## Protein-synthesizing GTPase (EIF2S3) in Canis lupus [E2RMK6]

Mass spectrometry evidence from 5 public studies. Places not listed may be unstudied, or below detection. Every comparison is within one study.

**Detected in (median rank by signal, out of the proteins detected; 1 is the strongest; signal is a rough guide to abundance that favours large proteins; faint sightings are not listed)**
SI-6 cells (Canis lupus familiaris with Influenza A virus) — no. 270 of 1300 (1 study)
MDCK cells (Canis lupus familiaris with Influenza A virus) — no. 370 of 1300 (1 study)
mammary tumor — no. 700 of 2000 (1 study)
endothelial colony-forming cells — no. 1400 of 7200 (1 study)

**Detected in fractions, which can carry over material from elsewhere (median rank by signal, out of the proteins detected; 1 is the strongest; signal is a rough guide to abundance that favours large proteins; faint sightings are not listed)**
dog uterine stromal cells, extracellular vesicles — no. 590 of 2200 (1 study)
jejunum, mucus — no. 1000 of 3500 (1 study)